Title: C11orf48 (Alternative protein C11orf48), Homo sapiens

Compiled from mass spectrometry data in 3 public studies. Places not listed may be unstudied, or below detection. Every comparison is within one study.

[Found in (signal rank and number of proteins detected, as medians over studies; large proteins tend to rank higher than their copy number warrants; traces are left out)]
• H9 embryonic stem cells  rank 1600 of 4600 (1 study)
• neutrophils  rank 1600 of 2500 (1 study)
• T2 cells  rank 2700 of 4700 (1 study)